# Gallus gallus Thioredoxin domain-containing protein (TXNDC15)

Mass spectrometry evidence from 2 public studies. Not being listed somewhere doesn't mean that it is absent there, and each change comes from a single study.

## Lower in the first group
* day 15 vs day 1 of chondrogenic culture — chondrogenic micromass cultures from chicken embryonic limb bud chondroprogenitor cells — 2.1-fold (n=3)

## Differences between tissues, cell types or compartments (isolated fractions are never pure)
* migrasomes (collagen) vs cell body — Gallus gallus embryo cells — 2.4-fold higher (n=3)
* migrasomes (trypsin) vs cell body — Gallus gallus embryo cells — 2.1-fold higher (n=2)